## Saccharomyces cerevisiae Large ribosomal subunit protein uL24m (MRPL40)

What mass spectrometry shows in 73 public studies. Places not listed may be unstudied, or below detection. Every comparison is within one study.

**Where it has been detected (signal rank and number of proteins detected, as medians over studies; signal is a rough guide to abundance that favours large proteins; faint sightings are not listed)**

  cultured cells | #1500 of 3500 (56 studies, middle half 1000 to 2000)
  meiotic cells | #1300 of 2600 (1 study)
  colonies | #1600 of 2500 (1 study)

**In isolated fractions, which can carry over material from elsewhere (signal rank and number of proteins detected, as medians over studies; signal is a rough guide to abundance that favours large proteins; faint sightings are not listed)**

  cultured cells, mitochondria | #200 of 2600 (7 studies, 150 to 820)
  cultured cells, nucleus | #470 of 3300 (1 study)
  cultured cells, 3,000 g pellet | #700 of 3900 (1 study)
  cultured cells, vacuoles | #570 of 2100 (1 study)
  cultured cells, 1,000 g pellet | #900 of 3900 (1 study)

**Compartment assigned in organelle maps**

  mitochondrion | yeast cells

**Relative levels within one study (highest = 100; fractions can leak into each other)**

  fractions of cultured cells: 3,000 g pellet 100, 1,000 g pellet 75, 6,000 g pellet 18

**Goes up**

  ethanol vs glucose as carbon source, wild type [Saccharomyces cerevisiae cells]: 2.3× (n=4)
  prior heat shock vs no heat shock, 1 h glucose starvation [haploid Saccharomyces cerevisiae cells grown in SCD medium]: 1.5× (n=4)

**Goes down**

  nitrogen limitation (C/N 30) vs carbon limitation [Saccharomyces cerevisiae chemostat cultures at dilution rate 0.2 per hour]: 1.4× (n=2)
  nitrogen limitation (C/N 50) vs carbon limitation [Saccharomyces cerevisiae chemostat cultures at dilution rate 0.2 per hour]: 1.9× (n=2)
  ups1Δ vs wild type [Saccharomyces cerevisiae cells grown in synthetic complete glucose medium]: 1.6× (n=4)
  42 °C for 60 min vs 25 °C, Hsf1-depleted Msn2/4-deleted cells [Saccharomyces cerevisiae cells]: 2× (n=3)
  2 h recovery vs YPE growth, wild type [Saccharomyces cerevisiae cells]: 1.5× (n=3)
  10 h vs 0 h in sporulation medium [diploid SK1 budding yeast cells]: 1.6× (n=3)

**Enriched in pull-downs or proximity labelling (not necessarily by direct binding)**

  HA-PUB1 WT pull-down vs background control pull-down [anti-HA pull-downs from Saccharomyces cerevisiae cell lysates]: 28× (n=5)
  HA-PUB1 mutant N pull-down vs background control pull-down [anti-HA pull-downs from Saccharomyces cerevisiae cell lysates]: 8× (n=5)
  Prp43-TAP pull-down vs untagged control pull-down [TAP pull-downs from Saccharomyces cerevisiae BY4741 cells grown in YPD]: 35× (n=4)
  FLAG-tagged Jlp2 pull-down vs HA-tagged Jlp2 control [anti-FLAG pull-downs from Saccharomyces cerevisiae cells]: 19× (n=4)
  Phb2-FLAG pull-down vs untagged wild-type control, LDS elution [anti-FLAG pull-downs from lysed mitochondria of Saccharomyces cerevisiae]: 3.4× (n=3)
  Aim11-HA pull-down vs empty vector [anti-HA immunoprecipitates from isolated mitochondria of Saccharomyces cerevisiae]: quantified only in Aim11-HA (n=2)

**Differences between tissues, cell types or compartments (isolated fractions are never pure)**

  pellet vs supernatant fraction, unstressed [high-speed sedimentation fractions of cross-linked lysate of Saccharomyces cerevisiae cells expressing Myc-tagged Tpk3]: 2× higher (n=3)